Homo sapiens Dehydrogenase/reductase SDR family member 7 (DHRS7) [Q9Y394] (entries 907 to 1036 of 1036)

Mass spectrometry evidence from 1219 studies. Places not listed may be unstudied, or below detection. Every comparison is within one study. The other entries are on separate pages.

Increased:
- palbociclib (7 days) vs DMSO, serum-free medium for the last 24 h [human MDA-MB-231 breast cancer cells]: 1.8-fold (n=3)
- radioresistant vs parental (radiosensitive) [human MDA-MB-231 triple-negative breast cancer cells]: 2.3-fold (n=3)
- JPH203 vs untreated [human MIA PaCa-2 pancreatic cancer cells]: 1.4-fold (n=3)
- day 10 vs day 1 of differentiation, with IGF1 [primary human myotubes differentiated in culture from skeletal muscle myoblasts in serum-free medium]: 1.6-fold (n=4)
- doxycycline-induced CDS2 knockout vs DMSO vehicle [human OMM2.5 uveal melanoma cells expressing Cas9 with a doxycycline-inducible CDS2 sgRNA]: 1.8-fold (n=3)
- RMC-7977 (168 h) vs DMSO [human PANC-1 pancreatic cancer cells]: 1.9-fold (n=3)
- JWJ-01-306 (5 days) vs DMSO [human pancreatic ductal adenocarcinoma cells]: 1.9-fold (n=3)
- sotorasib plus JWJ-01-306 vs sotorasib alone (5 days) [human pancreatic ductal adenocarcinoma cells]: 1.6-fold (n=3)
- day 59 duct-like organoids vs day 13 pancreatic progenitors [pancreatic cells differentiated in vitro from human embryonic stem cell line HUES8]: 2.1-fold (n=3)
- long-term zinc treatment vs untreated [human PC-3 prostate cancer cells]: 2.3-fold (n=3)
- PC3 prostate cancer cells vs benign RWPE-1 cells, both in MEM [human PC3 prostate cancer cells vs human RWPE-1 benign prostate epithelial cells]: 1.9-fold (n=3)
- compound T (48 h) vs DMSO [human PC3 cells]: 1.6-fold (n=3)
- 10 µM KBU2046 (72 h) vs DMSO vehicle [human PC3 prostate cancer cells]: 2-fold (n=3)
- doxycycline-induced EWSR1-FLI1 knockdown vs untreated [human RD-ES Ewing sarcoma cells with doxycycline-inducible EWSR1-FLI1 shRNA]: 2-fold (n=3)
- day 3 vs day 0 of neuronal induction, 2D culture [human ReNcell neural stem cells differentiated into neurons]: 1.7-fold (n=2)
- day 8 vs day 0 of neuronal induction, 2D culture [human ReNcell neural stem cells differentiated into neurons]: 2.3-fold (n=2)
- day 18 vs day 0 of neuronal induction, 2D culture [human ReNcell neural stem cells differentiated into neurons]: 2.7-fold (n=2)
- day 3 vs day 0 of neuronal induction, 3D culture [human ReNcell neural stem cells differentiated into neurons]: 1.4-fold (n=2); this study has 2 more such comparisons
- palbociclib 6 days vs 2 days [human RPE1 cells arrested in G1 with palbociclib]: 1.4-fold (n=3)
- enlarged cells vs contact-inhibited cells, both in palbociclib for 6 days [human RPE1 cells arrested in G1 with palbociclib]: 1.3-fold (n=3)
- FT671 vs DMSO, undifferentiated [human SH-SY5Y neuroblastoma cells]: 2.4-fold (n=3)
- retinoic acid in 10% FBS for 6 days vs undifferentiated [human SH-SY5Y neuroblastoma cells]: 6.2-fold (n=3)
- retinoic acid then retinoic acid plus TPA in 10% FBS for 6 days vs undifferentiated [human SH-SY5Y neuroblastoma cells]: 6.7-fold (n=3)
- retinoic acid in 3% FBS for 6 days vs undifferentiated [human SH-SY5Y neuroblastoma cells]: 5.9-fold (n=3)
- differentiation for 10 days vs undifferentiated, wild type [human SH-SY5Y neuroblastoma cells]: 3-fold (n=3)
- 14 days of knee-brace immobilization vs baseline [vastus lateralis muscle of healthy young men]: 1.6-fold (n=18)
- 2 days after wounding vs 1 day after wounding [full-thickness skin biopsies from leg wounds of healthy older adults]: 1.5-fold (n=14)
- 7 days after wounding vs 1 day after wounding [full-thickness skin biopsies from leg wounds of healthy older adults]: 1.3-fold (n=14)
- MZ1-resistant vs parental [human SUM159 breast cancer cells]: 4.6-fold (n=4)
- Semliki Forest virus infection vs mock [human THP-1 cells]: 3.6-fold (n=4)
- PMA-differentiated M0 macrophages vs undifferentiated THP-1 monocytes [PMA-differentiated human THP-1 macrophages vs human THP-1 cells]: 2.7-fold (n=3)
- 2% DMSO vs N2B27 medium without DMSO [human naive pluripotent stem cells differentiated in 2D culture toward trophectoderm]: 3.6-fold
- DON plus prostratin vs untreated [human U1 promonocytic cells latently infected with HIV-1]: 1.3-fold (n=3)
- DON vs untreated [human U937 promonocytic cells]: 1.5-fold (n=3)
- DON plus prostratin vs untreated [human U937 promonocytic cells]: 1.6-fold (n=3)
- TA shRNA knockdown vs no knockdown, both with doxycycline for 9 days [human WaGa Merkel cell carcinoma cells]: 1.5-fold (n=3)
- aging vs control [human WI-38 fibroblast cells]: 2.1-fold

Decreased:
- SARS-CoV-2 infection vs mock [primary human brain astrocytes cultured from healthy cortical tissue]: 1.3-fold (n=3)
- HIV-1 and SARS-CoV-2 co-infection vs mock [primary human brain astrocytes cultured from healthy cortical tissue]: 1.4-fold (n=3)
- EBV infection (2 days) vs uninfected [primary B cells isolated from human peripheral blood and cultured]: 1.4-fold (n=3)
- EBV infection (4 days) vs uninfected [primary B cells isolated from human peripheral blood and cultured]: 1.6-fold (n=3)
- EBV infection (7 days) vs uninfected [primary B cells isolated from human peripheral blood and cultured]: 1.5-fold (n=3)
- BT-549 triple-negative breast cancer cells vs non-tumorigenic MCF-10A cells [human BT-549 breast cancer cells vs human MCF-10A breast epithelial cells]: 51-fold (n=9)
- 3D culture vs 2D culture [human C3A hepatocellular carcinoma cells]: 1.7-fold (n=3)
- primary colorectal carcinoma vs normal adjacent mucosa [colon tissue of patients with metastatic colorectal cancer]: 3.2-fold (n=4)
- DAP5 shRNA knockdown vs non-targeting shRNA [human H9 embryonic stem cells grown on Matrigel after passage on mouse feeder fibroblasts]: 1.9-fold (n=4)
- BRG1 knockout after 8 months vs early time point [human HCT116 colorectal cancer cells]: 1.4-fold (n=2)
- HNF4A DNA-binding domain deletion vs wild type, at day 16 [immature hepatocytes (day 16 of differentiation) derived from human embryonic stem cells]: 1.7-fold (n=4)
- 25 µM mitragynine (24 h) vs DMSO vehicle [human HT-29 colorectal adenocarcinoma cells]: 2-fold (n=5)
- 50 µM mitragynine (24 h) vs DMSO vehicle [human HT-29 colorectal adenocarcinoma cells]: 1.7-fold (n=5)
- day 15 vs day 9 of differentiation [human iPSC-derived NGN2-induced glial-free excitatory neurons (igNeurons) differentiated from iPSCs]: 1.5-fold (n=3)
- iPSC 201B7 vs parental dermal fibroblasts [human induced pluripotent stem cells 201B7 vs human dermal fibroblasts HDF1388 in culture]: 2.5-fold (n=3)
- passage 0 vs day 17 of differentiation [human induced pluripotent stem cells differentiated into keratinocytes in culture]: 1.5-fold (n=5)
- RNF19B activation vs non-targeting control, both after CTL019 CAR-T cells [human JeKo-1 mantle cell lymphoma cells with CRISPR activation]: 2.1-fold (n=3)
- chronic BRAF-inhibitor resistant vs parental, both DMSO-treated [human K029A melanoma cells]: 3.3-fold (n=3)
- squamous cell carcinoma vs adenocarcinoma [early-stage non-small cell lung cancer tumours]: 1.3-fold (n=32)
- large cell neuroendocrine carcinoma vs adenocarcinoma [early-stage non-small cell lung cancer tumours]: 1.4-fold (n=10)
- Melbourne Medium vs conventional DMEM, both in 2D culture [human MDA-MB-231 breast cancer cells]: 1.5-fold (n=4)
- MDA-MB-231 triple-negative breast cancer cells vs non-tumorigenic MCF-10A cells [human MDA-MB-231 breast cancer cells vs human MCF-10A breast epithelial cells]: 5.6-fold (n=9)
- baicalein vs control, both stimulated with TGF-β1 [human MRC-5 lung fibroblast cells]: 1.5-fold (n=3)
- 48 h after enzymatic dissociation vs undissociated monolayer [human induced pluripotent stem cell-derived retinal pigment epithelium monolayers]: 1.3-fold (n=3)

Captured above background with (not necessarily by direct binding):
- calnexin-HA pull-down vs untagged-cell pull-down, mock-infected [anti-HA pull-downs of ER-enriched post-mitochondrial fractions from human A549 cells]: 7.1-fold (n=6)
- TurboID-KCNK3 pull-down vs YFP or empty-vector control [streptavidin pull-downs of biotinylated proteins from human cells expressing TurboID constructs]: quantified only in TurboID-KCNK3 (n=4)
- TXNDC15-GFP pull-down vs control IP [GFP pull-downs from human cultured epithelial cells]: 28-fold (n=2)
- x-alk-TA probe with UV vs without UV [neutravidin pull-downs of clicked probe-labeled proteins from human epithelial cancer cells]: 4.4-fold (n=4)
- V5-MOSPD2 pull-down vs untagged control pull-down [anti-V5 nanobody pull-downs from Toxoplasma gondii ME49-infected human foreskin fibroblasts]: quantified only in V5-MOSPD2 bait (n=2)
- HA lysosome IP vs FLAG control IP, both DMSO-treated [lysosome immunoprecipitates (LysoIP, HA-tagged) from patient-derived glioblastoma stem-like cells vs FLAG-tag control immunoprecipitates from patient-derived glioblastoma stem-like cells]: 2.1-fold (n=4)
- anti-Protrudin immunoprecipitation vs no-antibody control [immunoprecipitates from DSP-crosslinked human HCT116 cells]: quantified only in Protrudin IP (n=3)
- TurboID-CFTR WT pull-down vs non-transfected cells [streptavidin pull-downs of biotinylated proteins from human HEK293 cells]: quantified only in TurboID-CFTR WT (n=4)
- CPOX-HA pull-down vs mock [anti-HA pull-downs from human HEK293 cells]: 4.1-fold (n=4)
- Strep-tagged ubiquitin pull-down vs empty beads [Strep-Tactin pull-downs from human HEK293T whole cell extract]: quantified only in Ub wild type (n=3)
- GPER1-APEX2 proximity labelling vs APEX2-NES control [streptavidin pull-downs of biotinylated proteins from human HEK293T cells transiently expressing APEX2 fusion proteins]: 3.2-fold (n=3)
- GPER1-APEX2 with estradiol vs APEX2-NES control [streptavidin pull-downs of biotinylated proteins from human HEK293T cells transiently expressing APEX2 fusion proteins]: 3.4-fold (n=3)
- PLD3-FLAG pull-down vs untagged PLD3 control [anti-FLAG pull-downs from human HEK293T cells co-expressing PLD3 and FICD]: 19-fold (n=3)
- FICD-FLAG pull-down vs untagged FICD control [anti-FLAG pull-downs from human HEK293T cells co-expressing FICD and PLD3]: 17-fold (n=3)
- ER-tag anti-HA IP vs control-tag IP [human HEK293T cells expressing EMC3-mScarlet epitope-tag constructs]: 31-fold (n=3)
- mEGFP-SEC22B pull-down vs mEGFP alone pull-down [GFP-Trap pull-downs from lentivirally transduced human HUVECs]: 8.3-fold (n=3)
- probe 5b (2 µM, 1 h) vs DMSO [probe-labelled proteins enriched by NeutrAvidin pull-down from human Jurkat cells]: 2.4-fold (n=3)
- APH1A-miniTurbo pull-down vs GFP-miniTurbo, both DMSO [streptavidin pull-downs of miniTurbo proximity labelling in human KBM7 cells]: 9.3-fold (n=3)
- GFP-TSPN6 pull-down vs GFP alone [anti-GFP pull-downs from human MCF-7 cells overexpressing GFP-tagged proteins vs anti-GFP pull-downs from human MCF-7 cells overexpressing GFP]: 3.9-fold (n=4)
- 673A-Ald probe pull-down vs DMSO no-probe control [streptavidin pull-downs from human cells with doxycycline-induced NRAS Q61R expression after 14 days of senescence induction]: 5.3-fold (n=4)
- high-surface GFP-PODXL pull-down vs GFP alone [GFP-Trap pull-downs from human PC3 prostate cancer cells sorted by surface PODXL]: 2-fold (n=3)
- probe 2 vs Navtemadlin alone without probe [streptavidin-enriched proteins from human SJSA-1 cells photo-crosslinked with clickable probes]: quantified only in Probe 2 (n=4)
- OB-b3 probe vs parent compound OB-b alone [streptavidin-type (NeutrAvidin) enrichment of probe-labelled proteins from human SJSA-1 cells]: quantified only in probe (n=4)
- NS2A BioID vs negative control [BioID proximity-labelled proteins from human T-REx HEK293 cells]: 58-fold (n=3)
- NS2B BioID vs negative control [BioID proximity-labelled proteins from human T-REx HEK293 cells]: 32-fold (n=4)
- NS4A BioID vs negative control [BioID proximity-labelled proteins from human T-REx HEK293 cells]: 82-fold (n=4)
- NS4B BioID vs negative control [BioID proximity-labelled proteins from human T-REx HEK293 cells]: 79-fold (n=4)
- PreM/M BioID vs negative control [BioID proximity-labelled proteins from human T-REx HEK293 cells]: 14-fold (n=3)

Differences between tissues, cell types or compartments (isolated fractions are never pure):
- embryonal carcinoma cells vs foreskin fibroblasts [Homo sapiens]: quantified only in Fibroblasts (n=3)
- adipocyte-fraction EVs vs stromal vascular fraction EVs [Homo sapiens extracellular vesicles]: 2.2-fold higher (n=11)
- blood outgrowth endothelial cells vs umbilical vein endothelial cells, both untreated [Homo sapiens]: 2.1-fold higher (n=3)
- density fraction 4 (endo-lysosomal-enriched EVs) vs fraction 1 (plasma membrane-enriched EVs) [extracellular vesicles isolated by density gradient from postmortem brain tissue of individuals with Alzheimer's disease]: 2.3-fold higher (n=8)
- density fraction 7 (mitochondria-enriched EVs) vs fraction 4 (endo-lysosomal-enriched EVs) [extracellular vesicles isolated by density gradient from postmortem brain tissue of individuals with Alzheimer's disease]: 1.6-fold higher (n=8)
- density fraction 8 vs fraction 1 [extracellular vesicles isolated by density gradient from postmortem brain tissue of individuals with Alzheimer's disease]: 2.7-fold higher (n=5)
- immune-enriched vs tumor-enriched cellular neighborhood [archival FFPE triple-negative breast cancer tissue, laser-microdissected cellular neighborhoods]: 3.1-fold higher (n=4)
- membrane/organelle fraction vs cytosol, resting cells [Homo sapiens CD4+ T cells]: 3.8-fold higher (n=3)
- isolated cerebral vessels vs bulk cortical tissue [cortical brain tissue of healthy adult humans]: 13-fold higher (n=4)
- embryonic stem cells vs foreskin fibroblasts [Homo sapiens]: 2.2-fold lower (n=3)
- FOXJ1-positive vs FOXJ1-negative epithelium [laser-microdissected epithelial cells from human fallopian tube lesions and high-grade serous carcinoma]: 1.5-fold lower (n=25)
- fibroblasts vs embryonic stem cells [Homo sapiens]: 2.8-fold higher (n=3)
- fibroblastic focus vs adjacent alveoli [Homo sapiens]: 2-fold lower (n=6)
- fibroblastic foci vs IPF alveoli [laser-capture microdissected formalin-fixed lung tissue from humans]: 2.1-fold lower (n=12)
- fibroblasts vs iPSCs [Homo sapiens]: 1.7-fold higher (n=3)
- foreskin fibroblasts vs H9 embryonic stem cells [Homo sapiens]: 2-fold higher (n=3)
- foreskin fibroblasts vs HS980 embryonic stem cells [Homo sapiens]: 2.4-fold higher (n=3)
- nuclear vs cytoplasmic fraction, mock-infected [Homo sapiens foreskin fibroblasts]: 8.8-fold lower (n=3)
- tumor cell regions vs cancer-associated fibroblast regions [Homo sapiens]: 1.6-fold higher (n=3)
- HBMEC/ciB vs hCMEC/D3 plasma membrane [Homo sapiens plasma membrane]: 2.3-fold lower (n=3)
- nuclear fraction vs cytoplasmic fraction [Homo sapiens HEK293F cells]: quantified only in cytoplasm input (n=4)
- microsomes vs cell lysate [human HEK293T cells expressing cleavable epitope-tagged REEP5]: 1.8-fold higher (n=3)
- microsomes vs cell lysate [human HEK293T cells expressing cleavable epitope-tagged SEC61b]: 2.1-fold higher (n=3)
- hepatic stellate cells vs hepatocytes [Homo sapiens]: 3.4-fold lower (n=3)
- HepG2 cells vs PH5CH hepatocytes [Homo sapiens]: 1.9-fold higher (n=3)
- HLE cells vs PH5CH hepatocytes [Homo sapiens]: 1.6-fold higher (n=3)
- Huh-7 Lunet hepatoma cells vs HEK293 cells [Homo sapiens]: 5.5-fold higher (n=4)
- liver sinusoidal endothelial cells vs hepatocytes [Homo sapiens]: 51-fold lower (n=3)
- MCF-7 vs HEK293 cells [Homo sapiens]: 4.2-fold higher (n=3)
- MoVes vs small EVs [extracellular vesicles from human MDA-MB-231 breast cancer cells]: 14-fold higher (n=3)
- hSYN1::dTomato+ neurons vs SOX2::EGFP+ progenitors at day 40 [Homo sapiens]: 1.3-fold lower (n=3)
- hSYN1::dTomato+ neurons vs SOX2::EGFP+ progenitors at day 60 [Homo sapiens]: 1.6-fold lower (n=3)
- hSYN1::dTomato+ neurons vs SOX2::EGFP+ progenitors at day 90 [Homo sapiens]: 1.4-fold lower (n=3)
- ductal organoids vs exocrine tissue [Homo sapiens]: 3.6-fold lower (n=2)
- stroma vs tumor epithelium [Homo sapiens]: 2.2-fold lower (n=15)
- PC3 vs 22RV1 cells, both vehicle controls in full medium [Homo sapiens]: 2.1-fold higher (n=2)
- RKO cells vs iPSCs [Homo sapiens]: 2-fold higher (n=3)
- SCC-25 cells vs HSC-6 cells [Homo sapiens]: 2.4-fold higher (n=3)
- fast-twitch vs slow-twitch fibers, before training [Homo sapiens skeletal muscle fibers]: 1.7-fold higher (n=5)
- whole adipose tissue vs stromal vascular fraction [Homo sapiens]: 1.7-fold lower (n=7)

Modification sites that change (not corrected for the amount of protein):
- K101 ubiquitination (GlyGly-Lys) (Q9Y394): SARS-CoV-2 infection (24 h) vs mock [human A549-ACE2 cells]: 2.1-fold higher (n=4)